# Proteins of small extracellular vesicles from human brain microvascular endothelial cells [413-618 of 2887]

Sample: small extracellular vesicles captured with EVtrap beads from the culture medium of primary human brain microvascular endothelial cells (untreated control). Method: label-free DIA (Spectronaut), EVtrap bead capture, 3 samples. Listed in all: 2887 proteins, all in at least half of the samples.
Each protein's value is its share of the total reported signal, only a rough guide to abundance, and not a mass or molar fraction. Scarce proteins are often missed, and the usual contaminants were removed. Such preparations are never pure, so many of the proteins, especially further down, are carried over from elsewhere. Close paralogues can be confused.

| Gene | Protein | Abundance (ppm) | Seen in | Known location |
| --- | --- | --- | --- | --- |
| RPL13 | Large ribosomal subunit protein eL13 | 250 | 3/3 | cytoplasm |
| RUVBL1 | RuvB-like 1 | 250 | 3/3 | nucleus and nucleoplasm |
| ITGB1 | Integrin beta-1 | 250 | 3/3 | cell membrane and cell projection |
| ARF4 | ADP-ribosylation factor 4 | 250 | 3/3 | Golgi and membrane |
| FARSB | Phenylalanine--tRNA ligase beta subunit | 250 | 3/3 | cytoplasm |
| QARS |  | 250 | 3/3 |  |
| GDI2 | Rab GDP dissociation inhibitor beta | 250 | 3/3 | cytoplasm and membrane |
| SET | Protein SET | 250 | 3/3 | cytoplasm and cytosol |
| TPM4 | Tropomyosin alpha-4 chain | 250 | 3/3 | cytoplasm and cytoskeleton |
| PTPRF | Receptor-type tyrosine-protein phosphatase F | 250 | 3/3 | membrane |
| ATP5O |  | 250 | 3/3 |  |
| SSRP1 | FACT complex subunit SSRP1 | 250 | 3/3 | nucleus and nucleolus |
| ATP5L |  | 250 | 3/3 |  |
| APLP2 | Amyloid beta precursor like protein 2 | 240 | 3/3 | cell membrane and nucleus |
| NUCB2 | Nucleobindin-2 | 240 | 3/3 | Golgi and membrane |
| PSMD11 | 26S proteasome non-ATPase regulatory subunit 11 | 240 | 3/3 | nucleus and cytoplasm |
| COL3A1 | Collagen alpha-1(III) chain | 240 | 3/3 | secreted and extracellular space |
| HIST2H2AC |  | 240 | 3/3 |  |
| SRSF11 | Serine/arginine-rich splicing factor 11 | 240 | 3/3 | nucleus |
| FAM129B |  | 240 | 3/3 |  |
| RPS20 | Small ribosomal subunit protein uS10 | 240 | 3/3 | cytoplasm |
| CYFIP1 | Cytoplasmic FMR1-interacting protein 1 | 240 | 3/3 | cytoplasm and perinuclear region |
| MACF1 |  | 240 | 3/3 |  |
| XPO1 | Exportin-1 | 240 | 3/3 | cytoplasm and nucleus |
| PSME3 | Proteasome activator complex subunit 3 | 240 | 3/3 | nucleus and cytoplasm |
| RPS5 | Small ribosomal subunit protein uS7 | 230 | 3/3 | cytoplasm and nucleus |
| SEC31A | Protein transport protein Sec31A | 230 | 3/3 | cytoplasm and cytoplasmic vesicle |
| RPS27L | Ribosomal protein eS27-like | 230 | 3/3 |  |
| SRP9 | Signal recognition particle 9 kDa protein | 230 | 3/3 | cytoplasm |
| LASP1 | LIM and SH3 domain protein 1 | 230 | 3/3 | cytoplasm and cell cortex |
| AP1B1 | AP-1 complex subunit beta-1 | 230 | 3/3 | Golgi and cytoplasmic vesicle |
| RTCB | RNA-splicing ligase RtcB homolog | 230 | 3/3 | nucleus and cytoplasm |
| RPS19 | Small ribosomal subunit protein eS19 | 230 | 3/3 | cytoplasm and nucleus |
| MGAT1 | Alpha-1,3-mannosyl-glycoprotein 2-beta-N-acetylglucosaminyltransferase | 230 | 3/3 | Golgi and cytoplasm |
| COPB1 | Coatomer subunit beta | 230 | 3/3 | cytoplasm and Golgi |
| HADHA | Trifunctional enzyme subunit alpha, mitochondrial | 230 | 3/3 | mitochondrion |
| PAICS | Bifunctional phosphoribosylaminoimidazole carboxylase/phosphoribosylaminoimidazole succinocarboxamide synthetase | 230 | 3/3 |  |
| EHD2 | EH domain-containing protein 2 | 230 | 3/3 | cell membrane and membrane |
| PSMC3 | 26S proteasome regulatory subunit 6A | 230 | 3/3 | cytoplasm and nucleus |
| SRSF2/SRSF8 | Serine/arginine-rich splicing factor 2 | 230 | 3/3 | nucleus and nucleoplasm |
| TMPO |  | 230 | 3/3 |  |
| GSPT1 | Eukaryotic peptide chain release factor GTP-binding subunit ERF3A | 220 | 3/3 |  |
| CLTA | Clathrin light chain A | 220 | 3/3 | cytoplasmic vesicle membrane and membrane |
| CRIP2 | Cysteine-rich protein 2 | 220 | 3/3 |  |
| PTGES3 | Prostaglandin E synthase 3 | 220 | 3/3 | cytoplasm |
| API5 | Apoptosis inhibitor 5 | 220 | 3/3 | nucleus and cytoplasm |
| CAPNS1 | Calpain small subunit 1 | 220 | 3/3 | cytoplasm and cell membrane |
| RAB1A | Ras-related protein Rab-1A | 220 | 3/3 | Golgi and endoplasmic reticulum |
| VDAC3 | Non-selective voltage-gated ion channel VDAC3 | 220 | 3/3 | mitochondrion and membrane |
| EHD4 | EH domain-containing protein 4 | 220 | 3/3 | early endosome membrane and recycling endosome membrane |
| RALB | Ras-related protein Ral-B | 220 | 3/3 | cell membrane and midbody |
| SWAP70 | Switch-associated protein 70 | 220 | 3/3 | cytoplasm and cell membrane |
| ABCE1 | ATP-binding cassette sub-family E member 1 | 220 | 3/3 | cytoplasm and mitochondrion |
| CS | Citrate synthase, mitochondrial | 210 | 3/3 | mitochondrion |
| S100A10 | Protein S100-A10 | 210 | 3/3 |  |
| PSMD6 | 26S proteasome non-ATPase regulatory subunit 6 | 210 | 3/3 |  |
| IFI16 | Gamma-interferon-inducible protein 16 | 210 | 3/3 | nucleus and cytoplasm |
| UQCRC1 | Cytochrome b-c1 complex subunit 1, mitochondrial | 210 | 3/3 | mitochondrion |
| CAVIN2 | Caveolae-associated protein 2 | 210 | 3/3 | cytoplasm and cytosol |
| MARCKS | Myristoylated alanine-rich C-kinase substrate | 210 | 3/3 | cell membrane and cytoplasm |
| HNRNPH1 | Heterogeneous nuclear ribonucleoprotein H | 210 | 3/3 | nucleus and nucleoplasm |
| BASP1 | Brain acid soluble protein 1 | 210 | 3/3 | cell membrane and cell projection |
| LMAN2 | Vesicular integral-membrane protein VIP36 | 210 | 3/3 | endoplasmic reticulum and Golgi |
| LGALS1 | Galectin-1 | 210 | 3/3 | secreted and extracellular space |
| sept.02 |  | 210 | 3/3 |  |
| RPL18 | Large ribosomal subunit protein eL18 | 210 | 3/3 | cytoplasm and cytosol |
| S100A16 | Protein S100-A16 | 210 | 3/3 | nucleus and nucleolus |
| COX4I1 | Cytochrome c oxidase subunit 4 isoform 1, mitochondrial | 210 | 3/3 | mitochondrion |
| EHD1 | EH domain-containing protein 1 | 210 | 3/3 | recycling endosome membrane and early endosome membrane |
| YRDC | Threonylcarbamoyl-AMP synthase | 210 | 3/3 | cytoplasm and mitochondrion |
| AIMP1 | Aminoacyl tRNA synthase complex-interacting multifunctional protein 1 | 210 | 3/3 | nucleus and cytoplasm |
| HIST2H3A |  | 210 | 3/3 |  |
| PSMD4 | 26S proteasome non-ATPase regulatory subunit 4 | 210 | 3/3 |  |
| TGFB1 | Transforming growth factor beta-1 proprotein | 210 | 3/3 | secreted and extracellular space |
| CAV1 | Caveolin-1 | 210 | 3/3 | Golgi and cell membrane |
| RCC1 | Regulator of chromosome condensation | 210 | 3/3 | nucleus and chromosome |
| SUB1 | Activated RNA polymerase II transcriptional coactivator p15 | 210 | 3/3 | nucleus |
| GNAI2 | Guanine nucleotide-binding protein G(i) subunit alpha-2 | 200 | 3/3 | cytoplasm and cytoskeleton |
| ZYX | Zyxin | 200 | 3/3 | cytoplasm and cytoskeleton |
| SPARC | SPARC | 200 | 3/3 | secreted and extracellular space |
| CYR61 |  | 200 | 3/3 |  |
| BZW1 | eIF5-mimic protein 2 | 200 | 3/3 |  |
| ECHS1 | Enoyl-CoA hydratase, mitochondrial | 200 | 3/3 | mitochondrion |
| PTPN11 | Tyrosine-protein phosphatase non-receptor type 11 | 200 | 3/3 | cytoplasm and nucleus |
| SNRPD3 | Small nuclear ribonucleoprotein Sm D3 | 200 | 3/3 | cytoplasm and cytosol |
| DNAH5 | Dynein axonemal heavy chain 5 | 200 | 3/3 | cytoplasm and cytoskeleton |
| ANXA6 | Annexin A6 | 200 | 3/3 | cytoplasm and melanosome |
| UBA2 | SUMO-activating enzyme subunit 2 | 200 | 3/3 | cytoplasm and nucleus |
| STOM | Stomatin | 200 | 3/3 | cell membrane and cytoplasm |
| EIF5 | Eukaryotic translation initiation factor 5 | 200 | 3/3 | cytoplasm |
| PSMC1 | 26S proteasome regulatory subunit 4 | 200 | 3/3 | cytoplasm and nucleus |
| BZW2 | eIF5-mimic protein 1 | 200 | 3/3 | cytoplasm |
| MCAM | Cell surface glycoprotein MUC18 | 190 | 3/3 | membrane |
| HADHB | Trifunctional enzyme subunit beta, mitochondrial | 190 | 3/3 | mitochondrion and endoplasmic reticulum |
| NCOA5 | Nuclear receptor coactivator 5 | 190 | 3/3 | nucleus |
| HDLBP | Vigilin | 190 | 3/3 | cytoplasm and nucleus |
| EIF5B | Eukaryotic translation initiation factor 5B | 190 | 3/3 | cytoplasm |
| GMPS | GMP synthase [glutamine-hydrolyzing] | 190 | 3/3 | cytoplasm and cytosol |
| PSMD5 | 26S proteasome non-ATPase regulatory subunit 5 | 190 | 3/3 |  |
| HLA-C | HLA class I histocompatibility antigen, C alpha chain | 190 | 3/3 | cell membrane and endoplasmic reticulum |
| sept.06 |  | 190 | 3/3 |  |
| HMGB3 | High mobility group protein B3 | 190 | 3/3 | nucleus and chromosome |
| SF3B1 | Splicing factor 3B subunit 1 | 190 | 3/3 | nucleus |
| MCTS1 | Malignant T-cell-amplified sequence 1 | 190 | 3/3 | cytoplasm |
| GBA |  | 190 | 3/3 |  |
| TRMT2A | tRNA (uracil-5-)-methyltransferase homolog A | 190 | 3/3 | cytoplasm and cytosol |
| RPL7A | Large ribosomal subunit protein eL8 | 190 | 3/3 | cytoplasm |
| SEC24C | Protein transport protein Sec24C | 180 | 3/3 | cytoplasmic vesicle and copii-coated vesicle membrane |
| HNRNPAB | Heterogeneous nuclear ribonucleoprotein A/B | 180 | 3/3 | nucleus and cytoplasm |
| SRSF3 | Serine/arginine-rich splicing factor 3 | 180 | 3/3 | nucleus and cytoplasm |
| COLGALT1 | Procollagen galactosyltransferase 1 | 180 | 3/3 | endoplasmic reticulum |
| PSMC5 | 26S proteasome regulatory subunit 8 | 180 | 3/3 | cytoplasm and nucleus |
| LIMS1 | LIM and senescent cell antigen-like-containing domain protein 1 | 180 | 3/3 | cell junction and focal adhesion |
| PSMD7 | 26S proteasome non-ATPase regulatory subunit 7 | 180 | 3/3 |  |
| AK1 | Adenylate kinase isoenzyme 1 | 180 | 3/3 | cytoplasm |
| MARS |  | 180 | 3/3 |  |
| TMED9 | Transmembrane emp24 domain-containing protein 9 | 180 | 3/3 | endoplasmic reticulum and Golgi |
| PSME2 | Proteasome activator complex subunit 2 | 180 | 3/3 |  |
| GALNT2 | Polypeptide N-acetylgalactosaminyltransferase 2 | 180 | 3/3 | Golgi and secreted |
| RAB5B | Ras-related protein Rab-5B | 180 | 3/3 | cell membrane and early endosome membrane |
| EIF4G1 | Eukaryotic translation initiation factor 4 gamma 1 | 180 | 3/3 | cytoplasm and nucleus |
| COPG1 | Coatomer subunit gamma-1 | 180 | 3/3 | cytoplasm and Golgi |
| VAPA | Vesicle-associated membrane protein-associated protein A | 180 | 3/3 | endoplasmic reticulum and cell membrane |
| COL12A1 | Collagen alpha-1(XII) chain | 180 | 3/3 | secreted and extracellular space |
| NID1 | Nidogen-1 | 180 | 3/3 | secreted and extracellular space |
| CSRP1 | Cysteine and glycine-rich protein 1 | 180 | 3/3 | nucleus |
| ESD | S-formylglutathione hydrolase | 180 | 3/3 | cytoplasm and cytoplasmic vesicle |
| MINPP1 | Multiple inositol polyphosphate phosphatase 1 | 180 | 3/3 | endoplasmic reticulum and secreted |
| XPNPEP1 | Xaa-Pro aminopeptidase 1 | 180 | 3/3 | cytoplasm and cytosol |
| PGAM1 | Phosphoglycerate mutase 1 | 180 | 3/3 |  |
| NARS2 | Asparaginyl-tRNA synthetase | 170 | 3/3 | mitochondrion |
| RPL6 | Large ribosomal subunit protein eL6 | 170 | 3/3 | cytoplasm and cytosol |
| CTPS1 | CTP synthase 1 | 170 | 3/3 | cytoplasm and cytosol |
| RPL14 | Large ribosomal subunit protein eL14 | 170 | 3/3 | cytoplasm |
| ACO2 | Aconitate hydratase, mitochondrial | 170 | 3/3 | mitochondrion |
| GPX1 | Glutathione peroxidase 1 | 170 | 3/3 | cytoplasm and mitochondrion |
| KIF5B | Kinesin-1 heavy chain | 170 | 3/3 | cytoplasm and cytoskeleton |
| HNRNPUL2 | Heterogeneous nuclear ribonucleoprotein U-like protein 2 | 170 | 3/3 | nucleus |
| SRSF6 | Serine/arginine-rich splicing factor 6 | 170 | 3/3 | nucleus |
| ATP5C1 |  | 170 | 3/3 |  |
| COX5B | Cytochrome c oxidase subunit 5B, mitochondrial | 170 | 3/3 | mitochondrion |
| PPP2R1B | Serine/threonine-protein phosphatase 2A 65 kDa regulatory subunit A beta isoform | 170 | 3/3 |  |
| MAP1B | Microtubule-associated protein 1B | 170 | 3/3 | cytoplasm and cytoskeleton |
| PPP2CA | Serine/threonine-protein phosphatase 2A catalytic subunit alpha isoform | 170 | 3/3 | cytoplasm and nucleus |
| HEXB | Beta-hexosaminidase subunit beta | 170 | 3/3 | lysosome and cytoplasmic vesicle |
| CAPZA1 | F-actin-capping protein subunit alpha-1 | 170 | 3/3 | cytoplasm and cytoskeleton |
| SHMT2 | Serine hydroxymethyltransferase, mitochondrial | 160 | 3/3 | mitochondrion and cytoplasm |
| CUL4B | Cullin-4B | 160 | 3/3 | cytoplasm and nucleus |
| COX5A | Cytochrome c oxidase subunit 5A, mitochondrial | 160 | 3/3 | mitochondrion |
| SYNE1 | Nesprin-1 | 160 | 3/3 | nucleus and cytoplasm |
| NAE1 | NEDD8-activating enzyme E1 regulatory subunit | 160 | 3/3 | cell membrane |
| RPL23A | Large ribosomal subunit protein uL23 | 160 | 3/3 | cytoplasm and nucleus |
| PPP2R2A | Serine/threonine-protein phosphatase 2A 55 kDa regulatory subunit B alpha isoform | 160 | 3/3 |  |
| GART | Trifunctional purine biosynthetic protein adenosine-3 | 160 | 3/3 |  |
| STAT1 | Signal transducer and activator of transcription 1-alpha/beta | 160 | 3/3 | cytoplasm and nucleus |
| ESYT1 | Extended synaptotagmin-1 | 160 | 3/3 | endoplasmic reticulum and cell membrane |
| ARFIP1 | Arfaptin-1 | 160 | 3/3 | Golgi |
| RANGAP1 | Ran GTPase-activating protein 1 | 160 | 3/3 | cytoplasm and nucleus |
| SRRT | Serrate RNA effector molecule homolog | 160 | 3/3 | nucleus and nucleoplasm |
| GGH | Gamma-glutamyl hydrolase | 160 | 3/3 | secreted and extracellular space |
| MAP4 | Microtubule-associated protein 4 | 160 | 3/3 | cytoplasm and cytoskeleton |
| H1F0 |  | 150 | 3/3 |  |
| AHSA1 | Activator of 90 kDa heat shock protein ATPase homolog 1 | 150 | 3/3 | cytoplasm and cytosol |
| CMPK1 | UMP-CMP kinase | 150 | 3/3 | nucleus and cytoplasm |
| RPL23 | Large ribosomal subunit protein uL14 | 150 | 3/3 | cytoplasm |
| DDX23 | Probable ATP-dependent RNA helicase DDX23 | 150 | 3/3 | nucleus and chromosome |
| PSMC6 | 26S proteasome regulatory subunit 10B | 150 | 3/3 | cytoplasm and nucleus |
| CNBP | CCHC-type zinc finger nucleic acid binding protein | 150 | 3/3 | nucleus and cytoplasm |
| TCERG1 | Transcription elongation regulator 1 | 150 | 3/3 | nucleus |
| CHORDC1 | Cysteine and histidine-rich domain-containing protein 1 | 150 | 3/3 |  |
| ITGA5 | Integrin alpha-5 | 150 | 3/3 | cell membrane and cell junction |
| PPT1 | Palmitoyl-protein thioesterase 1 | 150 | 3/3 | lysosome and secreted |
| TFPI | Tissue factor pathway inhibitor | 150 | 3/3 | secreted and microsome membrane |
| PPA2 | Inorganic pyrophosphatase 2, mitochondrial | 150 | 3/3 | mitochondrion |
| MGAT5 | Alpha-1,6-mannosylglycoprotein 6-beta-N-acetylglucosaminyltransferase A | 150 | 3/3 | Golgi and secreted |
| EIF3L | Eukaryotic translation initiation factor 3 subunit L | 150 | 3/3 | cytoplasm |
| VPS26A | Vacuolar protein sorting-associated protein 26A | 150 | 3/3 | cytoplasm and endosome membrane |
| DECR1 | 2,4-dienoyl-CoA reductase [(3E)-enoyl-CoA-producing], mitochondrial | 150 | 3/3 | mitochondrion |
| PRPS1 | Ribose-phosphate pyrophosphokinase 1 | 150 | 3/3 |  |
| TLL2 | Tolloid-like protein 2 | 150 | 3/3 | secreted |
| ACOT7 | Cytosolic acyl coenzyme A thioester hydrolase | 150 | 3/3 | cytoplasm and cytosol |
| SCARB2 | Lysosome membrane protein 2 | 150 | 3/3 | lysosome |
| LTBP1 | Latent-transforming growth factor beta-binding protein 1 | 150 | 3/3 | secreted and extracellular space |
| LRRC47 | Leucine-rich repeat-containing protein 47 | 150 | 3/3 |  |
| DNM1L | Dynamin-1-like protein | 150 | 3/3 | cytoplasm and cytosol |
| FLII | Protein flightless-1 homolog | 150 | 3/3 | nucleus and cytoplasm |
| TMED10 | Transmembrane emp24 domain-containing protein 10 | 150 | 3/3 | endoplasmic reticulum and Golgi |
| ACTR1A | Alpha-centractin | 150 | 3/3 | cytoplasm and cytoskeleton |
| UCHL1 | Ubiquitin carboxyl-terminal hydrolase isozyme L1 | 140 | 3/3 | cytoplasm and endoplasmic reticulum |
| ALDH7A1 | Alpha-aminoadipic semialdehyde dehydrogenase | 140 | 3/3 | cytoplasm and cytosol |
| NUDC | Nuclear migration protein nudC | 140 | 3/3 | cytoplasm and cytoskeleton |
| SMPD1 | Sphingomyelin phosphodiesterase | 140 | 3/3 | lysosome and lipid droplet |
| SNRPE | Small nuclear ribonucleoprotein E | 140 | 3/3 | cytoplasm and cytosol |
| EIF2S2 | Eukaryotic translation initiation factor 2 subunit 2 | 140 | 3/3 | cytoplasm and cytosol |
| DCAF1 | DDB1- and CUL4-associated factor 1 | 140 | 2/3 | cytoplasm and nucleus |
| sept.07 |  | 140 | 3/3 |  |
| PFKL | ATP-dependent 6-phosphofructokinase, liver type | 140 | 3/3 | cytoplasm |
| SF3B2 | Splicing factor 3B subunit 2 | 140 | 3/3 | nucleus |
| DAZAP1 | DAZ-associated protein 1 | 140 | 3/3 | cytoplasm and nucleus |
| SUPT16H | FACT complex subunit SPT16 | 140 | 3/3 | nucleus and chromosome |
| ETFA | Electron transfer flavoprotein subunit alpha, mitochondrial | 140 | 3/3 | mitochondrion |
| ITSN2 | Intersectin-2 | 140 | 3/3 | cytoplasm |
| RRM1 | Ribonucleoside-diphosphate reductase large subunit | 140 | 3/3 | cytoplasm |
| AP2A1 | AP-2 complex subunit alpha-1 | 140 | 3/3 | cell membrane and membrane |
| ARHGDIA | Rho GDP-dissociation inhibitor 1 | 140 | 3/3 | cytoplasm |
| ADSS |  | 140 | 3/3 |  |